## Tb927.1.120 (retrotransposon hot spot protein 4 (RHS4), putative), Trypanosoma brucei

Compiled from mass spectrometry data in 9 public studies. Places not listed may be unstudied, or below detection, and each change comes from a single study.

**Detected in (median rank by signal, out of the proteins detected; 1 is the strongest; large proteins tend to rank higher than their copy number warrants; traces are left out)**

• bloodstream form — no. 140 of 3900 (1 study)
• cultured cells — no. 140 of 3100 (4 studies, 52 to 400)
• bloodstream-form parasites (Trypanosoma brucei brucei with Mus musculus) — no. 280 of 5300 (1 study)

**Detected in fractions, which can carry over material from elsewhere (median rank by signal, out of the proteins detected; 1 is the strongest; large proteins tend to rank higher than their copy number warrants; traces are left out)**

• cultured cells, mitochondria-enriched fraction — no. 290 of 3000 (2 studies, 190 to 390)

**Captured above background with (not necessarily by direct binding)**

• RBSR1-TAP pull-down vs GFP-TAP pull-down [TAP pull-downs from Trypanosoma brucei bloodstream-form cells]: quantified only in RBSR1 bait (n=3)